## Mouse spleen metabolites after 9 Gy total-body irradiation versus no irradiation, saline-infused

Mice were infused with saline as a control for an iron-overload model, then given 9 Gy of total-body gamma radiation from caesium-137 in two fractions three hours apart. Spleens were taken four days later and extracted in methanol, acetonitrile and water for untargeted LC-MS. Doses in this range destroy radiosensitive lymphocytes and bone marrow progenitors, so the spleen shrinks and changes in which cells it contains.

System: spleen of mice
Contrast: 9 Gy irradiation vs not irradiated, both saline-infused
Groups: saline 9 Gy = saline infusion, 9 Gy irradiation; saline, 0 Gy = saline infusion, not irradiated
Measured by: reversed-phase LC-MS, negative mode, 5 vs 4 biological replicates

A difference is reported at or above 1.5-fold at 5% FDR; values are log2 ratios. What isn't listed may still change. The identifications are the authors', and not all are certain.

Of 85 compounds tested, 9 were higher and 13 lower in “saline 9 Gy” than in “saline, 0 Gy”.

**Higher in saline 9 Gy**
N-Acetylcitrulline: +2.3, 5/5 agree; Glucose: +1.2, 5/5 agree; FA 18:1: +1.2, 5/5 agree; 5,6-Dihydrothymine: +1.1, 5/5 agree; N-Acetylneuraminic acid: +1.0, 5/5 agree; FA 18:2: +0.8, 5/5 agree; 2-Hydroxyglutaric acid: +0.8, 5/5 agree; N-Glycolylneuraminic acid: +0.8, 5/5 agree; UMP: +0.6, 5/5 agree.

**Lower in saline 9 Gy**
ATP: -4.8, 5/5 agree; Fructose 1,6-bisphosphate: -3.4, 5/5 agree; ADP: -2.6, 5/5 agree; GDP: -2.4, 5/5 agree; Quinolinic acid: -2.3, 5/5 agree; Adenylosuccinic acid: -1.9, 5/5 agree; Thymidine: -1.7, 5/5 agree; Phosphoenolpyruvic acid: -1.6, 5/5 agree; IMP: -1.4, 5/5 agree; Xanthine: -1.2, 5/5 agree.
Phosphoethanolamine: -0.7, 5/5 agree; CDP-ethanolamine: -0.6, 5/5 agree; UDP-glucuronic acid: -0.6, 5/5 agree.

ATP, ADP and GDP fall sharply, together with the glycolytic intermediates fructose 1,6-bisphosphate and phosphoenolpyruvate, while free glucose rises. This points to lower energy charge and glycolytic flux. Much of the shift may reflect loss of proliferating lymphocytes rather than changes within surviving cells.